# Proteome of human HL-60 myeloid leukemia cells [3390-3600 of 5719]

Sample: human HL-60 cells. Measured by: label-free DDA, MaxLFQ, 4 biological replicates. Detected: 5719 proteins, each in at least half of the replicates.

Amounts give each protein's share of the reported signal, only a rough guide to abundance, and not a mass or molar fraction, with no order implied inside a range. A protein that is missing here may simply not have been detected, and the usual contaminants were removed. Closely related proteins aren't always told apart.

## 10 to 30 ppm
{"gene": "ABCC1", "accession": "P33527", "protein_name": "Multidrug resistance-associated protein 1"}
{"gene": "ABHD16A", "accession": "O95870", "protein_name": "Phosphatidylserine lipase ABHD16A"}
{"gene": "ACTR10", "accession": "Q9NZ32", "protein_name": "Actin-related protein 10"}
{"gene": "AGFG1", "accession": "P52594", "protein_name": "Arf-GAP domain and FG repeat-containing protein 1"}
{"gene": "ALG9", "accession": "Q9H6U8", "protein_name": "Alpha-1,2-mannosyltransferase ALG9"}
{"gene": "AMPD3", "accession": "Q01432", "protein_name": "AMP deaminase 3"}
{"gene": "ANAPC2", "accession": "Q9UJX6", "protein_name": "Anaphase-promoting complex subunit 2"}
{"gene": "ANKRD13A", "accession": "Q8IZ07", "protein_name": "Ankyrin repeat domain-containing protein 13A"}
{"gene": "ANKRD17", "accession": "O75179", "protein_name": "Ankyrin repeat domain-containing protein 17"}
{"gene": "APOBEC3B", "accession": "Q9UH17", "protein_name": "DNA dC->dU-editing enzyme APOBEC-3B"}
{"gene": "APOL2", "accession": "Q9BQE5", "protein_name": "Apolipoprotein L2"}
{"gene": "ARAF", "accession": "P10398", "protein_name": "Serine/threonine-protein kinase A-Raf"}
{"gene": "ARHGAP25", "accession": "P42331", "protein_name": "Rho GTPase-activating protein 25"}
{"gene": "ARL2", "accession": "P36404", "protein_name": "ADP-ribosylation factor-like protein 2"}
{"gene": "ARL3", "accession": "P36405", "protein_name": "ADP-ribosylation factor-like protein 3"}
{"gene": "ARRDC1", "accession": "Q8N5I2", "protein_name": "Arrestin domain-containing protein 1"}
{"gene": "ASCC2", "accession": "Q9H1I8", "protein_name": "Activating signal cointegrator 1 complex subunit 2"}
{"gene": "ATP2C1", "accession": "P98194", "protein_name": "Calcium-transporting ATPase type 2C member 1"}
{"gene": "ATRIP", "accession": "Q8WXE1", "protein_name": "ATR-interacting protein"}
{"gene": "ATXN2", "accession": "Q99700", "protein_name": "Ataxin-2"}
{"gene": "AURKB", "accession": "Q96GD4", "protein_name": "Aurora kinase B"}
{"gene": "AZU1", "accession": "P20160", "protein_name": "Azurocidin"}
{"gene": "BABAM2", "accession": "Q9NXR7", "protein_name": "BRISC and BRCA1-A complex member 2"}
{"gene": "BAG1", "accession": "Q99933", "protein_name": "BAG family molecular chaperone regulator 1"}
{"gene": "BCKDK", "accession": "O14874", "protein_name": "Branched-chain alpha-ketoacid dehydrogenase kinase"}
{"gene": "BCL2", "accession": "P10415", "protein_name": "Apoptosis regulator Bcl-2"}
{"gene": "BECN1", "accession": "Q14457", "protein_name": "Beclin-1"}
{"gene": "C11orf54", "accession": "Q9H0W9", "protein_name": "Ester hydrolase C11orf54"}
{"gene": "C19orf53", "accession": "Q9UNZ5", "protein_name": "Leydig cell tumor 10 kDa protein homolog"}
{"gene": "C6orf120", "accession": "Q7Z4R8", "protein_name": "UPF0669 protein C6orf120"}
{"gene": "CAMK2G", "accession": "Q13555", "protein_name": "Calcium/calmodulin-dependent protein kinase type II subunit gamma"}
{"gene": "CASP4", "accession": "P49662", "protein_name": "Caspase-4"}
{"gene": "CCDC90B", "accession": "Q9GZT6", "protein_name": "Coiled-coil domain-containing protein 90B, mitochondrial"}
{"gene": "CCDC97", "accession": "Q96F63", "protein_name": "Coiled-coil domain-containing protein 97"}
{"gene": "CD2AP", "accession": "Q9Y5K6", "protein_name": "CD2-associated protein"}
{"gene": "CD2BP2", "accession": "O95400", "protein_name": "CD2 antigen cytoplasmic tail-binding protein 2"}
{"gene": "CD300A", "accession": "Q9UGN4", "protein_name": "CMRF35-like molecule 8"}
{"gene": "CDC16", "accession": "Q13042", "protein_name": "Cell division cycle protein 16 homolog"}
{"gene": "CDK7", "accession": "P50613", "protein_name": "Cyclin-dependent kinase 7"}
{"gene": "CDS2", "accession": "O95674", "protein_name": "Phosphatidate cytidylyltransferase 2"}
{"gene": "CEP57", "accession": "Q86XR8", "protein_name": "Centrosomal protein of 57 kDa"}
{"gene": "CFAP20", "accession": "Q9Y6A4", "protein_name": "Cilia- and flagella-associated protein 20"}
{"gene": "CHD7", "accession": "Q9P2D1", "protein_name": "Chromodomain-helicase-DNA-binding protein 7"}
{"gene": "CHD8", "accession": "Q9HCK8", "protein_name": "Chromodomain-helicase-DNA-binding protein 8"}
{"gene": "CHMP6", "accession": "Q96FZ7", "protein_name": "Charged multivesicular body protein 6"}
{"gene": "CNNM4", "accession": "Q6P4Q7", "protein_name": "Metal transporter CNNM4"}
{"gene": "COIL", "accession": "P38432", "protein_name": "Coilin"}
{"gene": "COMMD10", "accession": "Q9Y6G5", "protein_name": "COMM domain-containing protein 10"}
{"gene": "COMMD5", "accession": "Q9GZQ3", "protein_name": "COMM domain-containing protein 5"}
{"gene": "COX8A", "accession": "P10176", "protein_name": "Cytochrome c oxidase subunit 8A, mitochondrial"}
{"gene": "CSNK1D", "accession": "P48730", "protein_name": "Casein kinase I isoform delta"}
{"gene": "CSTB", "accession": "P04080", "protein_name": "Cystatin-B"}
{"gene": "CTPS2", "accession": "Q9NRF8", "protein_name": "CTP synthase 2"}
{"gene": "CYFIP2", "accession": "Q96F07", "protein_name": "Cytoplasmic FMR1-interacting protein 2"}
{"gene": "DCTN4", "accession": "Q9UJW0", "protein_name": "Dynactin subunit 4"}
{"gene": "DGAT1", "accession": "O75907", "protein_name": "Diacylglycerol O-acyltransferase 1"}
{"gene": "DGUOK", "accession": "Q16854", "protein_name": "Deoxyguanosine kinase, mitochondrial"}
{"gene": "DHODH", "accession": "Q02127", "protein_name": "Dihydroorotate dehydrogenase (quinone), mitochondrial"}
{"gene": "DHPS", "accession": "P49366", "protein_name": "Deoxyhypusine synthase"}
{"gene": "DYM", "accession": "Q7RTS9", "protein_name": "Dymeclin"}
{"gene": "DYNC1LI2", "accession": "O43237", "protein_name": "Cytoplasmic dynein 1 light intermediate chain 2"}
{"gene": "DYRK1A", "accession": "Q13627", "protein_name": "Dual specificity tyrosine-phosphorylation-regulated kinase 1A"}
{"gene": "EEF2K", "accession": "O00418", "protein_name": "Eukaryotic elongation factor 2 kinase"}
{"gene": "EIF4G3", "accession": "O43432", "protein_name": "Eukaryotic translation initiation factor 4 gamma 3"}
{"gene": "EMP3", "accession": "P54852", "protein_name": "Epithelial membrane protein 3"}
{"gene": "EMSY", "accession": "Q7Z589", "protein_name": "BRCA2-interacting transcriptional repressor EMSY"}
{"gene": "ERI1", "accession": "Q8IV48", "protein_name": "3'-5' exoribonuclease 1"}
{"gene": "EXOC6", "accession": "Q8TAG9", "protein_name": "Exocyst complex component 6"}
{"gene": "FAM20B", "accession": "O75063", "protein_name": "Glycosaminoglycan xylosylkinase"}
{"gene": "FASTKD1", "accession": "Q53R41", "protein_name": "FAST kinase domain-containing protein 1, mitochondrial"}
{"gene": "FIS1", "accession": "Q9Y3D6", "protein_name": "Mitochondrial fission 1 protein"}
{"gene": "G6PC3", "accession": "Q9BUM1", "protein_name": "Glucose-6-phosphatase 3"}
{"gene": "GABARAPL2", "accession": "P60520", "protein_name": "Gamma-aminobutyric acid receptor-associated protein-like 2"}
{"gene": "GGA2", "accession": "Q9UJY4", "protein_name": "ADP-ribosylation factor-binding protein GGA2"}
{"gene": "GLE1", "accession": "Q53GS7", "protein_name": "mRNA export factor GLE1"}
{"gene": "GNPNAT1", "accession": "Q96EK6", "protein_name": "Glucosamine 6-phosphate N-acetyltransferase"}
{"gene": "GSK3B", "accession": "P49841", "protein_name": "Glycogen synthase kinase-3 beta"}
{"gene": "GTPBP3", "accession": "Q969Y2", "protein_name": "5-taurinomethyluridine-[tRNA] synthase subunit GTPB3, mitochondrial"}
{"gene": "GUF1", "accession": "Q8N442", "protein_name": "Translation factor GUF1, mitochondrial"}
{"gene": "HEXB", "accession": "P07686", "protein_name": "Beta-hexosaminidase subunit beta"}
{"gene": "HIGD1A", "accession": "Q9Y241", "protein_name": "HIG1 domain family member 1A, mitochondrial"}
{"gene": "HOOK3", "accession": "Q86VS8", "protein_name": "Protein Hook homolog 3"}
{"gene": "HSBP1", "accession": "O75506", "protein_name": "Heat shock factor-binding protein 1"}
{"gene": "HSF1", "accession": "Q00613", "protein_name": "Heat shock factor protein 1"}
{"gene": "IL17RA", "accession": "Q96F46", "protein_name": "Interleukin-17 receptor A"}
{"gene": "IMPACT", "accession": "Q9P2X3", "protein_name": "Protein IMPACT"}
{"gene": "IRF3", "accession": "Q14653", "protein_name": "Interferon regulatory factor 3"}
{"gene": "ISOC1", "accession": "Q96CN7", "protein_name": "Isochorismatase domain-containing protein 1"}
{"gene": "ISY1", "accession": "Q9ULR0", "protein_name": "Pre-mRNA-splicing factor ISY1 homolog"}
{"gene": "JMJD6", "accession": "Q6NYC1", "protein_name": "Bifunctional arginine demethylase and lysyl-hydroxylase JMJD6"}
{"gene": "KATNA1", "accession": "O75449", "protein_name": "Katanin p60 ATPase-containing subunit A1"}
{"gene": "KDM2A", "accession": "Q9Y2K7", "protein_name": "Lysine-specific demethylase 2A"}
{"gene": "KNOP1", "accession": "Q1ED39", "protein_name": "Lysine-rich nucleolar protein 1"}
{"gene": "LDAH", "accession": "Q9H6V9", "protein_name": "Lipid droplet-associated hydrolase"}
{"gene": "LEO1", "accession": "Q8WVC0", "protein_name": "RNA polymerase-associated protein LEO1"}
{"gene": "LRRC8C", "accession": "Q8TDW0", "protein_name": "Volume-regulated anion channel subunit LRRC8C"}
{"gene": "LTN1", "accession": "O94822", "protein_name": "E3 ubiquitin-protein ligase listerin"}
{"gene": "LYRM7", "accession": "Q5U5X0", "protein_name": "Complex III assembly factor LYRM7"}
{"gene": "MALSU1", "accession": "Q96EH3", "protein_name": "Mitochondrial assembly of ribosomal large subunit protein 1"}
{"gene": "MAN2A1", "accession": "Q16706", "protein_name": "Alpha-mannosidase 2"}
{"gene": "MAP3K7", "accession": "O43318", "protein_name": "Mitogen-activated protein kinase kinase kinase 7"}
{"gene": "MELTF", "accession": "P08582", "protein_name": "Melanotransferrin"}
{"gene": "METTL1", "accession": "Q9UBP6", "protein_name": "tRNA (guanine-N(7)-)-methyltransferase"}
{"gene": "METTL26", "accession": "Q96S19", "protein_name": "Methyltransferase-like 26"}
{"gene": "MIS18BP1", "accession": "Q6P0N0", "protein_name": "Mis18-binding protein 1"}
{"gene": "MKRN2", "accession": "Q9H000", "protein_name": "E3 ubiquitin-protein ligase makorin-2"}
{"gene": "MLKL", "accession": "Q8NB16", "protein_name": "Mixed lineage kinase domain-like protein"}
{"gene": "MPHOSPH8", "accession": "Q99549", "protein_name": "M-phase phosphoprotein 8"}
{"gene": "MSRB3", "accession": "Q8IXL7", "protein_name": "Methionine-R-sulfoxide reductase B3"}
{"gene": "MVK", "accession": "Q03426", "protein_name": "Mevalonate kinase"}
{"gene": "NADSYN1", "accession": "Q6IA69", "protein_name": "Glutamine-dependent NAD(+) synthetase"}
{"gene": "NDE1", "accession": "Q9NXR1", "protein_name": "Nuclear distribution protein nudE homolog 1"}
{"gene": "NECAP2", "accession": "Q9NVZ3", "protein_name": "Adaptin ear-binding coat-associated protein 2"}
{"gene": "NFKBIB", "accession": "Q15653", "protein_name": "NF-kappa-B inhibitor beta"}
{"gene": "NFU1", "accession": "Q9UMS0", "protein_name": "NFU1 iron-sulfur cluster scaffold homolog, mitochondrial"}
{"gene": "NMI", "accession": "Q13287", "protein_name": "N-myc-interactor"}
{"gene": "NUB1", "accession": "Q9Y5A7", "protein_name": "NEDD8 ultimate buster 1"}
{"gene": "NUBPL", "accession": "Q8TB37", "protein_name": "Iron-sulfur cluster transfer protein NUBPL"}
{"gene": "NUDCD3", "accession": "Q8IVD9", "protein_name": "NudC domain-containing protein 3"}
{"gene": "NUDT2", "accession": "P50583", "protein_name": "Bis(5'-nucleosyl)-tetraphosphatase [asymmetrical]"}
{"gene": "NUDT8", "accession": "Q8WV74", "protein_name": "Mitochondrial coenzyme A diphosphatase NUDT8"}
{"gene": "NUDT9", "accession": "Q9BW91", "protein_name": "ADP-ribose pyrophosphatase, mitochondrial"}
{"gene": "ODR4", "accession": "Q5SWX8", "protein_name": "Protein odr-4 homolog"}
{"gene": "ORMDL1", "accession": "Q9P0S3", "protein_name": "ORM1-like protein 1"}
{"gene": "OTUD4", "accession": "Q01804", "protein_name": "OTU domain-containing protein 4"}
{"gene": "PAAF1", "accession": "Q9BRP4", "protein_name": "Proteasomal ATPase-associated factor 1"}
{"gene": "PALM2AKAP2", "accession": "Q9Y2D5", "protein_name": "PALM2-AKAP2 fusion protein"}
{"gene": "PAN3", "accession": "Q58A45", "protein_name": "PAN2-PAN3 deadenylation complex subunit PAN3"}
{"gene": "PARVB", "accession": "Q9HBI1", "protein_name": "Beta-parvin"}
{"gene": "PAXX", "accession": "Q9BUH6", "protein_name": "Protein PAXX"}
{"gene": "PCGF6", "accession": "Q9BYE7", "protein_name": "Polycomb group RING finger protein 6"}
{"gene": "PDLIM5", "accession": "Q96HC4", "protein_name": "PDZ and LIM domain protein 5"}
{"gene": "PDP1", "accession": "Q9P0J1", "protein_name": "[Pyruvate dehydrogenase [acetyl-transferring]]-phosphatase 1, mitochondrial"}
{"gene": "PEX19/DCAF8", "accession": "P40855", "protein_name": "Peroxisomal biogenesis factor 19"}
{"gene": "PHF3", "accession": "Q92576", "protein_name": "PHD finger protein 3"}
{"gene": "PIH1D1", "accession": "Q9NWS0", "protein_name": "PIH1 domain-containing protein 1"}
{"gene": "POGLUT1", "accession": "Q8NBL1", "protein_name": "Protein O-glucosyltransferase 1"}
{"gene": "PPM1B", "accession": "O75688", "protein_name": "Protein phosphatase 1B"}
{"gene": "PPP6R2", "accession": "O75170", "protein_name": "Serine/threonine-protein phosphatase 6 regulatory subunit 2"}
{"gene": "PQBP1", "accession": "O60828", "protein_name": "Polyglutamine-binding protein 1"}
{"gene": "PREPL", "accession": "Q4J6C6", "protein_name": "Prolyl endopeptidase-like"}
{"gene": "PRORP", "accession": "O15091", "protein_name": "Mitochondrial ribonuclease P catalytic subunit"}
{"gene": "PRSS57", "accession": "Q6UWY2", "protein_name": "Serine protease 57"}
{"gene": "RAB3D", "accession": "O95716", "protein_name": "Ras-related protein Rab-3D"}
{"gene": "RAB7B", "accession": "Q96AH8", "protein_name": "Ras-related protein Rab-7b"}
{"gene": "RABGAP1", "accession": "Q9Y3P9", "protein_name": "Rab GTPase-activating protein 1"}
{"gene": "RABL3", "accession": "Q5HYI8", "protein_name": "Rab-like protein 3"}
{"gene": "RALGAPA2", "accession": "Q2PPJ7", "protein_name": "Ral GTPase-activating protein subunit alpha-2"}
{"gene": "RAP2C", "accession": "Q9Y3L5", "protein_name": "Ras-related protein Rap-2c"}
{"gene": "RASA3", "accession": "Q14644", "protein_name": "Ras GTPase-activating protein 3"}
{"gene": "RBM42", "accession": "Q9BTD8", "protein_name": "RNA-binding protein 42"}
{"gene": "RPF1", "accession": "Q9H9Y2", "protein_name": "Ribosome production factor 1"}
{"gene": "RPP40", "accession": "O75818", "protein_name": "Ribonuclease P protein subunit p40"}
{"gene": "RPUSD3", "accession": "Q6P087", "protein_name": "Mitochondrial mRNA pseudouridine synthase RPUSD3"}
{"gene": "RSBN1L", "accession": "Q6PCB5", "protein_name": "Lysine-specific demethylase RSBN1L"}
{"gene": "RUNX1", "accession": "Q01196", "protein_name": "Runt-related transcription factor 1"}
{"gene": "SCAP", "accession": "Q12770", "protein_name": "Sterol regulatory element-binding protein cleavage-activating protein"}
{"gene": "SCARB2", "accession": "Q14108", "protein_name": "Lysosome membrane protein 2"}
{"gene": "SCFD2", "accession": "Q8WU76", "protein_name": "Sec1 family domain-containing protein 2"}
{"gene": "SFSWAP", "accession": "Q12872", "protein_name": "Splicing factor, suppressor of white-apricot homolog"}
{"gene": "SFT2D2", "accession": "O95562", "protein_name": "Vesicle transport protein SFT2B"}
{"gene": "SKAP2", "accession": "O75563", "protein_name": "Src kinase-associated phosphoprotein 2"}
{"gene": "SLC25A10", "accession": "Q9UBX3", "protein_name": "Mitochondrial dicarboxylate carrier"}
{"gene": "SLC38A1", "accession": "Q9H2H9", "protein_name": "Sodium-coupled neutral amino acid symporter 1"}
{"gene": "SLC38A2", "accession": "Q96QD8", "protein_name": "Sodium-coupled neutral amino acid symporter 2"}
{"gene": "SLC39A10", "accession": "Q9ULF5", "protein_name": "Zinc transporter ZIP10"}
{"gene": "SLC66A2", "accession": "Q8N2U9", "protein_name": "Solute carrier family 66 member 2"}
{"gene": "SMARCD1", "accession": "Q96GM5", "protein_name": "SWI/SNF-related matrix-associated actin-dependent regulator of chromatin subfamily D member 1"}
{"gene": "SMG1", "accession": "Q96Q15", "protein_name": "Serine/threonine-protein kinase SMG1"}
{"gene": "SMIM12", "accession": "Q96EX1", "protein_name": "Small integral membrane protein 12"}
{"gene": "SMN1", "accession": "Q16637", "protein_name": "Survival motor neuron protein"}
{"gene": "SNX17", "accession": "Q15036", "protein_name": "Sorting nexin-17"}
{"gene": "SPAG5", "accession": "Q96R06", "protein_name": "Sperm-associated antigen 5"}
{"gene": "SRBD1", "accession": "Q8N5C6", "protein_name": "S1 RNA-binding domain-containing protein 1"}
{"gene": "STEAP3", "accession": "Q658P3", "protein_name": "Metalloreductase STEAP3"}
{"gene": "SYAP1", "accession": "Q96A49", "protein_name": "Synapse-associated protein 1"}
{"gene": "TBC1D13", "accession": "Q9NVG8", "protein_name": "TBC1 domain family member 13"}
{"gene": "TES", "accession": "Q9UGI8", "protein_name": "Testin"}
{"gene": "TEX2", "accession": "Q8IWB9", "protein_name": "Testis-expressed protein 2"}
{"gene": "TEX30", "accession": "Q5JUR7", "protein_name": "Testis-expressed protein 30"}
{"gene": "TGFB1", "accession": "P01137", "protein_name": "Transforming growth factor beta-1 proprotein"}
{"gene": "THADA", "accession": "Q6YHU6", "protein_name": "tRNA (32-2'-O)-methyltransferase regulator THADA"}
{"gene": "TIMM10", "accession": "P62072", "protein_name": "Mitochondrial import inner membrane translocase subunit Tim10"}
{"gene": "TIMM17B", "accession": "O60830", "protein_name": "Mitochondrial import inner membrane translocase subunit Tim17-B"}
{"gene": "TM7SF3", "accession": "Q9NS93", "protein_name": "Transmembrane 7 superfamily member 3"}
{"gene": "TMEM160", "accession": "Q9NX00", "protein_name": "Transmembrane protein 160"}
{"gene": "TOMM6", "accession": "Q96B49", "protein_name": "Mitochondrial import receptor subunit TOM6 homolog"}
{"gene": "TP53BP1", "accession": "Q12888", "protein_name": "TP53-binding protein 1"}
{"gene": "TRIM27", "accession": "P14373", "protein_name": "Zinc finger protein RFP"}
{"gene": "TRUB1", "accession": "Q8WWH5", "protein_name": "Pseudouridylate synthase TRUB1"}
{"gene": "TRUB2", "accession": "O95900", "protein_name": "Pseudouridylate synthase TRUB2, mitochondrial"}
{"gene": "TTC9C", "accession": "Q8N5M4", "protein_name": "Tetratricopeptide repeat protein 9C"}
{"gene": "UBE2Z", "accession": "Q9H832", "protein_name": "Ubiquitin-conjugating enzyme E2 Z"}
{"gene": "UBFD1", "accession": "O14562", "protein_name": "Ubiquitin domain-containing protein UBFD1"}
{"gene": "UBQLN2", "accession": "Q9UHD9", "protein_name": "Ubiquilin-2"}
{"gene": "UBXN6", "accession": "Q9BZV1", "protein_name": "UBX domain-containing protein 6"}
{"gene": "UFSP2", "accession": "Q9NUQ7", "protein_name": "Ufm1-specific protease 2"}
{"gene": "UTP23", "accession": "Q9BRU9", "protein_name": "rRNA-processing protein UTP23 homolog"}
{"gene": "UTP3", "accession": "Q9NQZ2", "protein_name": "Something about silencing protein 10"}
{"gene": "VPS8", "accession": "Q8N3P4", "protein_name": "Vacuolar protein sorting-associated protein 8 homolog"}
{"gene": "WDFY1", "accession": "Q8IWB7", "protein_name": "WD repeat and FYVE domain-containing protein 1"}
{"gene": "YTHDC2", "accession": "Q9H6S0", "protein_name": "3'-5' RNA helicase YTHDC2"}
{"gene": "YTHDF1", "accession": "Q9BYJ9", "protein_name": "YTH domain-containing family protein 1"}
{"gene": "ZBTB7A", "accession": "O95365", "protein_name": "Zinc finger and BTB domain-containing protein 7A"}
{"gene": "ZCCHC3", "accession": "Q9NUD5", "protein_name": "Zinc finger CCHC domain-containing protein 3"}
{"gene": "ZEB2", "accession": "O60315", "protein_name": "Zinc finger E-box-binding homeobox 2"}
{"gene": "ZFAND1", "accession": "Q8TCF1", "protein_name": "AN1-type zinc finger protein 1"}
{"gene": "ZNF146", "accession": "Q15072", "protein_name": "Zinc finger protein OZF"}
{"gene": "ZNF280C", "accession": "Q8ND82", "protein_name": "Zinc finger protein 280C"}
{"gene": "ZNF574", "accession": "Q6ZN55", "protein_name": "Zinc finger protein 574"}
{"gene": "ZNF622", "accession": "Q969S3", "protein_name": "Cytoplasmic 60S subunit biogenesis factor ZNF622"}